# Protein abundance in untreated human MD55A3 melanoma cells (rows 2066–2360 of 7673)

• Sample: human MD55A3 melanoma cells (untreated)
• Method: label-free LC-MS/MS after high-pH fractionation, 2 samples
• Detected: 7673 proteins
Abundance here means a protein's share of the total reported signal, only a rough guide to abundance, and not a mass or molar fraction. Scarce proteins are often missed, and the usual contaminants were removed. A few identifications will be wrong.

2066. TTC9C, Tetratricopeptide repeat protein 9C: 44 ppm
2067. hCG_1984214, HCG1984214, isoform CRA_a: 44 ppm
2068. MMADHC, Cobalamin trafficking protein CblD: 44 ppm
2069. YTHDF1, YTH domain-containing family protein 1: 44 ppm
2070. PHIP, PH-interacting protein: 44 ppm
2071. METTL3, N(6)-adenosine-methyltransferase catalytic subunit METTL3: 44 ppm
2072. MRPS21, Small ribosomal subunit protein bS21m: 44 ppm
2073. SLC26A2, Sulfate transporter: 44 ppm
2074. PWP1, Periodic tryptophan protein 1 homolog: 44 ppm
2075. NUP54, Nucleoporin p54: 44 ppm
2076. ECI2, Enoyl-CoA delta isomerase 2: 44 ppm
2077. PPP1CC, Serine/threonine-protein phosphatase PP1-gamma catalytic subunit: 44 ppm
2078. SLC25A24, Mitochondrial adenyl nucleotide antiporter SLC25A24: 44 ppm
2079. MRPL19, Large ribosomal subunit protein bL19m: 44 ppm
2080. METTL26, Methyltransferase-like 26: 44 ppm
2081. MRPL58, Large ribosomal subunit protein mL62: 43 ppm
2082. RPAP3, RNA polymerase II-associated protein 3: 43 ppm
2083. RAB6A, Ras-related protein Rab-6A: 43 ppm
2084. DOCK7, Dedicator of cytokinesis protein 7: 43 ppm
2085. SH3GLB2, Endophilin-B2: 43 ppm
2086. RAB21, Ras-related protein Rab-21: 43 ppm
2087. MCL1, Induced myeloid leukemia cell differentiation protein Mcl-1: 43 ppm
2088. EEF1E1, Eukaryotic translation elongation factor 1 epsilon-1: 43 ppm
2089. ANKFY1, Rabankyrin-5: 43 ppm
2090. CWC27, Spliceosome-associated protein CWC27 homolog: 43 ppm
2091. GOLIM4, Golgi integral membrane protein 4: 43 ppm
2092. MRPS5, Small ribosomal subunit protein uS5m: 43 ppm
2093. SRRM1, Serine/arginine repetitive matrix protein 1: 43 ppm
2094. DHX29, ATP-dependent RNA helicase DHX29: 43 ppm
2095. STX7, Syntaxin-7: 43 ppm
2096. SPATS2, Spermatogenesis-associated serine-rich protein 2: 43 ppm
2097. SDE2, Splicing regulator SDE2: 43 ppm
2098. GTF2E2, Transcription initiation factor IIE subunit beta: 43 ppm
2099. ARHGAP17, Rho GTPase-activating protein 17: 43 ppm
2100. MRPS25, Small ribosomal subunit protein mS25: 43 ppm
2101. ACOT1, Acyl-coenzyme A thioesterase 1: 43 ppm
2102. KRT18, Keratin, type I cytoskeletal 18: 43 ppm
2103. TMEM43, Transmembrane protein 43: 43 ppm
2104. VPS51, Vacuolar protein sorting-associated protein 51 homolog: 43 ppm
2105. NUP133, Nuclear pore complex protein Nup133: 43 ppm
2106. CISD2, CDGSH iron-sulfur domain-containing protein 2: 43 ppm
2107. CETN2, Centrin-2: 43 ppm
2108. LIG1, DNA ligase 1: 43 ppm
2109. ARF1/ARF3, ADP-ribosylation factor 1: 43 ppm
2110. NIP7, 60S ribosome subunit biogenesis protein NIP7 homolog: 43 ppm
2111. HIP1, Huntingtin-interacting protein 1: 43 ppm
2112. UTP20, Small subunit processome component 20 homolog: 43 ppm
2113. SIN3A, Paired amphipathic helix protein Sin3a: 43 ppm
2114. SSR4, Translocon-associated protein subunit delta: 43 ppm
2115. TMX1, Thioredoxin-related transmembrane protein 1: 43 ppm
2116. COX17, Cytochrome c oxidase copper chaperone: 43 ppm
2117. EXOSC8, Exosome complex component RRP43: 42 ppm
2118. TRAF1, TNF receptor-associated factor 1: 42 ppm
2119. LARP4, La-related protein 4: 42 ppm
2120. ZMYND8, MYND-type zinc finger-containing chromatin reader ZMYND8: 42 ppm
2121. ACAA1, 3-ketoacyl-CoA thiolase, peroxisomal: 42 ppm
2122. CLPP, ATP-dependent Clp protease proteolytic subunit, mitochondrial: 42 ppm
2123. NDUFA8, NADH dehydrogenase [ubiquinone] 1 alpha subcomplex subunit 8: 42 ppm
2124. POFUT1, GDP-fucose protein O-fucosyltransferase 1: 42 ppm
2125. ENDOD1, Endonuclease domain-containing 1 protein: 42 ppm
2126. BDH2, Dehydrogenase/reductase SDR family member 6: 42 ppm
2127. RACGAP1, Rac GTPase-activating protein 1: 42 ppm
2128. SAMD1, Sterile alpha motif domain-containing protein 1: 42 ppm
2129. SKIC2, Superkiller complex protein 2: 42 ppm
2130. DNAJB6, DnaJ homolog subfamily B member 6: 42 ppm
2131. GLYR1, Cytokine-like nuclear factor N-PAC: 42 ppm
2132. ACTR1A, Alpha-centractin: 42 ppm
2133. STK24, Serine/threonine-protein kinase 24: 42 ppm
2134. AASDHPPT, L-aminoadipate-semialdehyde dehydrogenase-phosphopantetheinyl transferase: 42 ppm
2135. CCAR1, Cell division cycle and apoptosis regulator protein 1: 42 ppm
2136. IVD, Isovaleryl-CoA dehydrogenase, mitochondrial: 42 ppm
2137. PGM1, Phosphoglucomutase-1: 42 ppm
2138. UBR5, E3 ubiquitin-protein ligase UBR5: 42 ppm
2139. NHERF1, Na(+)/H(+) exchange regulatory cofactor NHE-RF1: 42 ppm
2140. SMARCD1, SWI/SNF-related matrix-associated actin-dependent regulator of chromatin subfamily D member 1: 42 ppm
2141. EIF1AD, Probable RNA-binding protein EIF1AD: 42 ppm
2142. DCAF7, DDB1- and CUL4-associated factor 7: 42 ppm
2143. CREBBP, CREB-binding protein: 42 ppm
2144. MAPKAPK2, MAP kinase-activated protein kinase 2: 42 ppm
2145. PTGFRN, Prostaglandin F2 receptor negative regulator: 41 ppm
2146. RPS6KA3, Ribosomal protein S6 kinase alpha-3: 41 ppm
2147. POLR1D, DNA-directed RNA polymerases I and III subunit RPAC2: 41 ppm
2148. ZMAT2, Zinc finger matrin-type protein 2: 41 ppm
2149. PTPN1, Tyrosine-protein phosphatase non-receptor type 1: 41 ppm
2150. TMEM109, Voltage-gated monoatomic cation channel TMEM109: 41 ppm
2151. OGFR, Opioid growth factor receptor: 41 ppm
2152. HPRT1, Hypoxanthine-guanine phosphoribosyltransferase: 41 ppm
2153. CLPB, Mitochondrial disaggregase: 41 ppm
2154. DUSP3, Dual specificity protein phosphatase 3: 41 ppm
2155. DDX28, Probable ATP-dependent RNA helicase DDX28: 41 ppm
2156. MRPS16, Small ribosomal subunit protein bS16m: 41 ppm
2157. ZFP36L1, mRNA decay activator protein ZFP36L1: 41 ppm
2158. PRKAR2B, cAMP-dependent protein kinase type II-beta regulatory subunit: 41 ppm
2159. IMP4, U3 small nucleolar ribonucleoprotein protein IMP4: 41 ppm
2160. DDX52, Probable ATP-dependent RNA helicase DDX52: 41 ppm
2161. SCAF8, SR-related and CTD-associated factor 8: 41 ppm
2162. TAP1, Antigen peptide transporter 1: 41 ppm
2163. SPTLC1, Serine palmitoyltransferase 1: 41 ppm
2164. ACOT9, Acyl-coenzyme A thioesterase 9, mitochondrial: 41 ppm
2165. ATP6V1C1, V-type proton ATPase subunit C 1: 41 ppm
2166. ANAPC7, Anaphase-promoting complex subunit 7: 41 ppm
2167. NCBP2, Nuclear cap-binding protein subunit 2: 41 ppm
2168. WDR74, WD repeat-containing protein 74: 41 ppm
2169. NDUFA12, NADH dehydrogenase [ubiquinone] 1 alpha subcomplex subunit 12: 41 ppm
2170. RBM42, RNA-binding protein 42: 41 ppm
2171. POLR1F, DNA-directed RNA polymerase I subunit RPA43: 41 ppm
2172. PDP1, [Pyruvate dehydrogenase [acetyl-transferring]]-phosphatase 1, mitochondrial: 40 ppm
2173. CHID1, Chitinase domain-containing protein 1: 40 ppm
2174. XPNPEP1, Xaa-Pro aminopeptidase 1: 40 ppm
2175. RPL7L1, Ribosomal protein uL30-like: 40 ppm
2176. GTPBP1, GTP-binding protein 1: 40 ppm
2177. WDR3, WD repeat-containing protein 3: 40 ppm
2178. LSG1, Large subunit GTPase 1 homolog: 40 ppm
2179. MCMBP, Mini-chromosome maintenance complex-binding protein: 40 ppm
2180. SH3PXD2A, SH3 and PX domain-containing protein 2A: 40 ppm
2181. RPN2, Dolichyl-diphosphooligosaccharide--protein glycosyltransferase subunit 2: 40 ppm
2182. DNAJC13, DnaJ homolog subfamily C member 13: 40 ppm
2183. PPP6C, Serine/threonine-protein phosphatase 6 catalytic subunit: 40 ppm
2184. UTP11, Probable U3 small nucleolar RNA-associated protein 11: 40 ppm
2185. CIP2A, Protein CIP2A: 40 ppm
2186. CBX5, Chromobox protein homolog 5: 40 ppm
2187. DCTN6, Dynactin subunit 6: 40 ppm
2188. PHF14, PHD finger protein 14: 40 ppm
2189. GNS, N-acetylglucosamine-6-sulfatase: 40 ppm
2190. LONP1, Lon protease homolog, mitochondrial: 40 ppm
2191. WASF2, Actin-binding protein WASF2: 40 ppm
2192. ACO1, Cytoplasmic aconitate hydratase: 40 ppm
2193. GNL3L, Guanine nucleotide-binding protein-like 3-like protein: 40 ppm
2194. KIF11, Kinesin-like protein KIF11: 40 ppm
2195. FKBP14, Peptidyl-prolyl cis-trans isomerase FKBP14: 40 ppm
2196. NCAPD2, Condensin complex subunit 1: 40 ppm
2197. ERLIN1, Erlin-1: 40 ppm
2198. DAXX, Death domain-associated protein 6: 40 ppm
2199. UBXN4, UBX domain-containing protein 4: 40 ppm
2200. SNCA, Alpha-synuclein: 40 ppm
2201. ARMC5, Armadillo repeat-containing protein 5: 40 ppm
2202. DERPC, Decreased expression in renal and prostate cancer protein: 40 ppm
2203. TTLL12, Tubulin--tyrosine ligase-like protein 12: 40 ppm
2204. PCBP4, Poly(rC)-binding protein 4: 39 ppm
2205. APMAP, Adipocyte plasma membrane-associated protein: 39 ppm
2206. ATP5PF, ATP synthase peripheral stalk subunit F6, mitochondrial: 39 ppm
2207. RABEP1, Rab GTPase-binding effector protein 1: 39 ppm
2208. PRDX2, Peroxiredoxin-2: 39 ppm
2209. NRAS, GTPase NRas: 39 ppm
2210. PREX1, Phosphatidylinositol 3,4,5-trisphosphate-dependent Rac exchanger 1 protein: 39 ppm
2211. ID1, DNA-binding protein inhibitor ID-1: 39 ppm
2212. GAA, Lysosomal alpha-glucosidase: 39 ppm
2213. CLTB, Clathrin light chain B: 39 ppm
2214. OTUD6B, Deubiquitinase OTUD6B: 39 ppm
2215. NEFL, Neurofilament light polypeptide: 39 ppm
2216. ANKZF1, tRNA endonuclease ANKZF1: 39 ppm
2217. HACL1, 2-hydroxyacyl-CoA lyase 1: 39 ppm
2218. HLA-B, HLA class I histocompatibility antigen, B alpha chain: 39 ppm
2219. MAPRE3, Microtubule-associated protein RP/EB family member 3: 39 ppm
2220. ERAL1, GTPase Era, mitochondrial: 39 ppm
2221. S100A10, Protein S100-A10: 39 ppm
2222. SRPK2, SRSF protein kinase 2: 39 ppm
2223. GCC2, GRIP and coiled-coil domain-containing protein 2: 39 ppm
2224. CDH2, Cadherin-2: 39 ppm
2225. HSP90AB2P, Putative heat shock protein HSP 90-beta 2: 39 ppm
2226. FKBP7, Peptidyl-prolyl cis-trans isomerase FKBP7: 39 ppm
2227. TRIM47, E3 ubiquitin-protein ligase TRIM47: 39 ppm
2228. SREK1, Splicing regulatory glutamine/lysine-rich protein 1: 39 ppm
2229. NUP88, Nuclear pore complex protein Nup88: 39 ppm
2230. EPHA2, Ephrin type-A receptor 2: 39 ppm
2231. PODXL, Podocalyxin: 39 ppm
2232. WDHD1, WD repeat and HMG-box DNA-binding protein 1: 39 ppm
2233. STAT1, Signal transducer and activator of transcription 1-alpha/beta: 39 ppm
2234. SLC25A13, Electrogenic aspartate/glutamate antiporter SLC25A13, mitochondrial: 39 ppm
2235. NUP205, Nuclear pore complex protein Nup205: 39 ppm
2236. CEBPZ, CCAAT/enhancer-binding protein zeta: 39 ppm
2237. DR1, Protein Dr1: 39 ppm
2238. CKS2, Cyclin-dependent kinases regulatory subunit 2: 38 ppm
2239. HSPA14, Heat shock 70 kDa protein 14: 38 ppm
2240. CC2D1B, Coiled-coil and C2 domain-containing protein 1B: 38 ppm
2241. PPIE, Peptidyl-prolyl cis-trans isomerase E: 38 ppm
2242. HS1BP3, HCLS1-binding protein 3: 38 ppm
2243. EIF3H, Eukaryotic translation initiation factor 3 subunit H: 38 ppm
2244. MICAL3, [F-actin]-monooxygenase MICAL3: 38 ppm
2245. HIRIP3, HIRA-interacting protein 3: 38 ppm
2246. MNAT1, CDK-activating kinase assembly factor MAT1: 38 ppm
2247. IRF2BP2, Interferon regulatory factor 2-binding protein 2: 38 ppm
2248. LSM3, U6 snRNA-associated Sm-like protein LSm3: 38 ppm
2249. GOPC, Golgi-associated PDZ and coiled-coil motif-containing protein: 38 ppm
2250. GRWD1, Glutamate-rich WD repeat-containing protein 1: 38 ppm
2251. HTATSF1, 17S U2 SnRNP complex component HTATSF1: 38 ppm
2252. PDS5B, Sister chromatid cohesion protein PDS5 homolog B: 38 ppm
2253. TRAPPC3, Trafficking protein particle complex subunit 3: 38 ppm
2254. RRM1, Ribonucleoside-diphosphate reductase large subunit: 38 ppm
2255. NUP58, Nucleoporin p58/p45: 38 ppm
2256. DNMBP, Dynamin-binding protein: 38 ppm
2257. LPCAT2, Lysophosphatidylcholine acyltransferase 2: 38 ppm
2258. PLAA, Phospholipase A-2-activating protein: 38 ppm
2259. RTF2, Replication termination factor 2: 38 ppm
2260. FYCO1, FYVE and coiled-coil domain-containing protein 1: 38 ppm
2261. PHLDA1, Pleckstrin homology-like domain family A member 1: 38 ppm
2262. KNOP1, Lysine-rich nucleolar protein 1: 38 ppm
2263. UBL4A, Ubiquitin-like protein 4A: 38 ppm
2264. RCN2, Reticulocalbin-2: 38 ppm
2265. UBA6, Ubiquitin-like modifier-activating enzyme 6: 38 ppm
2266. OLFML2A, Olfactomedin-like protein 2A: 38 ppm
2267. RBM33, RNA-binding protein 33: 38 ppm
2268. CHD8, Chromodomain-helicase-DNA-binding protein 8: 37 ppm
2269. VAT1, Synaptic vesicle membrane protein VAT-1 homolog: 37 ppm
2270. ZGPAT, Zinc finger CCCH-type with G patch domain-containing protein: 37 ppm
2271. CEP85, Centrosomal protein of 85 kDa: 37 ppm
2272. DDX6, Probable ATP-dependent RNA helicase DDX6: 37 ppm
2273. HMGN4, High mobility group nucleosome-binding domain-containing protein 4: 37 ppm
2274. FECH, Ferrochelatase, mitochondrial: 37 ppm
2275. CRYZL1, Quinone oxidoreductase-like protein 1: 37 ppm
2276. SH2B3, SH2B adapter protein 3: 37 ppm
2277. HEXIM1, Protein HEXIM1: 37 ppm
2278. PVR, Poliovirus receptor: 37 ppm
2279. POLD2, DNA polymerase delta subunit 2: 37 ppm
2280. DLG1, Disks large homolog 1: 37 ppm
2281. MRPL28, Large ribosomal subunit protein bL28m: 37 ppm
2282. GBP1, Guanylate-binding protein 1: 37 ppm
2283. REPS1, RalBP1-associated Eps domain-containing protein 1: 37 ppm
2284. GSK3B, Glycogen synthase kinase-3 beta: 37 ppm
2285. TAOK2, Serine/threonine-protein kinase TAO2: 37 ppm
2286. LEMD3, Inner nuclear membrane protein Man1: 37 ppm
2287. IFIT1, Antiviral innate immune response effector IFIT1: 37 ppm
2288. MRPS33, Small ribosomal subunit protein mS33: 37 ppm
2289. CHD1L, Chromodomain-helicase-DNA-binding protein 1-like: 37 ppm
2290. PPP1R12C, Protein phosphatase 1 regulatory subunit 12C: 37 ppm
2291. PELP1, Proline-, glutamic acid- and leucine-rich protein 1: 37 ppm
2292. PTK2, Focal adhesion kinase 1: 37 ppm
2293. RASAL2, Ras GTPase-activating protein nGAP: 37 ppm
2294. MAEA, E3 ubiquitin-protein transferase MAEA: 37 ppm
2295. SLC4A1AP, Kanadaptin: 36 ppm
2296. USP48, Ubiquitin carboxyl-terminal hydrolase 48: 36 ppm
2297. IKBKG, NF-kappa-B essential modulator: 36 ppm
2298. ZNF532, Zinc finger protein 532: 36 ppm
2299. SHMT1, Serine hydroxymethyltransferase, cytosolic: 36 ppm
2300. METTL13, eEF1A lysine and N-terminal methyltransferase: 36 ppm
2301. HECTD1, E3 ubiquitin-protein ligase HECTD1: 36 ppm
2302. MAPRE2, Microtubule-associated protein RP/EB family member 2: 36 ppm
2303. URI1, Unconventional prefoldin RPB5 interactor 1: 36 ppm
2304. ACAD9, Complex I assembly factor ACAD9, mitochondrial: 36 ppm
2305. DHODH, Dihydroorotate dehydrogenase (quinone), mitochondrial: 36 ppm
2306. UBA5, Ubiquitin-like modifier-activating enzyme 5: 36 ppm
2307. EXOSC1, Exosome complex component CSL4: 36 ppm
2308. SNX27, Sorting nexin-27: 36 ppm
2309. CDC40, Pre-mRNA-processing factor 17: 36 ppm
2310. NQO1, NAD(P)H dehydrogenase [quinone] 1: 36 ppm
2311. OSBPL10, Oxysterol-binding protein-related protein 10: 36 ppm
2312. ERO1A, ERO1-like protein alpha: 36 ppm
2313. SNTB2, Beta-2-syntrophin: 36 ppm
2314. UCK2, Uridine-cytidine kinase 2: 36 ppm
2315. AARSD1, Alanyl-tRNA editing protein Aarsd1: 36 ppm
2316. ABI1, Abl interactor 1: 36 ppm
2317. BOD1L1, Biorientation of chromosomes in cell division protein 1-like 1: 36 ppm
2318. CREB1, Cyclic AMP-responsive element-binding protein 1: 36 ppm
2319. GPSM1, G-protein-signaling modulator 1: 36 ppm
2320. NAE1, NEDD8-activating enzyme E1 regulatory subunit: 36 ppm
2321. COPS4, COP9 signalosome complex subunit 4: 36 ppm
2322. COL6A2, Collagen alpha-2(VI) chain: 36 ppm
2323. TPD52, Tumor protein D52: 36 ppm
2324. ZNF460, Zinc finger protein 460: 36 ppm
2325. EXOC4, Exocyst complex component 4: 36 ppm
2326. UBQLN4, Ubiquilin-4: 35 ppm
2327. RCL1, RNA 3'-terminal phosphate cyclase-like protein: 35 ppm
2328. DHPS, Deoxyhypusine synthase: 35 ppm
2329. SNAP29, Synaptosomal-associated protein 29: 35 ppm
2330. RNASEH2A, Ribonuclease H2 subunit A: 35 ppm
2331. NELFA, Negative elongation factor A: 35 ppm
2332. TXNRD2, Thioredoxin reductase 2, mitochondrial: 35 ppm
2333. H2BC13, Histone H2B type 1-L: 35 ppm
2334. AGA, N(4)-(beta-N-acetylglucosaminyl)-L-asparaginase: 35 ppm
2335. NUP50, Nuclear pore complex protein Nup50: 35 ppm
2336. SMARCB1, SWI/SNF-related matrix-associated actin-dependent regulator of chromatin subfamily B member 1: 35 ppm
2337. NAV1, Neuron navigator 1: 35 ppm
2338. GTF2B, Transcription initiation factor IIB: 35 ppm
2339. MRPL55, Large ribosomal subunit protein mL55: 35 ppm
2340. POLR3A, DNA-directed RNA polymerase III subunit RPC1: 35 ppm
2341. PDF, Peptide deformylase, mitochondrial: 35 ppm
2342. PKN1, Serine/threonine-protein kinase N1: 35 ppm
2343. TBCD, Tubulin-specific chaperone D: 35 ppm
2344. PTPN23, Tyrosine-protein phosphatase non-receptor type 23: 35 ppm
2345. STRN4, Striatin-4: 35 ppm
2346. PTER, N-acetyltaurine hydrolase: 35 ppm
2347. NUF2, Kinetochore protein Nuf2: 35 ppm
2348. SETMAR, Histone-lysine N-methyltransferase SETMAR: 35 ppm
2349. MIX23, Protein MIX23: 35 ppm
2350. SUCLA2, Succinate--CoA ligase [ADP-forming] subunit beta, mitochondrial: 35 ppm
2351. UFD1, Ubiquitin recognition factor in ER-associated degradation protein 1: 35 ppm
2352. PDLIM2, PDZ and LIM domain protein 2: 35 ppm
2353. MRPS15, Small ribosomal subunit protein uS15m: 35 ppm
2354. KPNA3, Importin subunit alpha-4: 35 ppm
2355. UPP1, Uridine phosphorylase 1: 35 ppm
2356. RABGGTB, Geranylgeranyl transferase type-2 subunit beta: 35 ppm
2357. NGDN, Neuroguidin: 35 ppm
2358. CDC20, Cell division cycle protein 20 homolog: 35 ppm
2359. PALS2, Protein PALS2: 35 ppm
2360. PPP1R21, Protein phosphatase 1 regulatory subunit 21: 35 ppm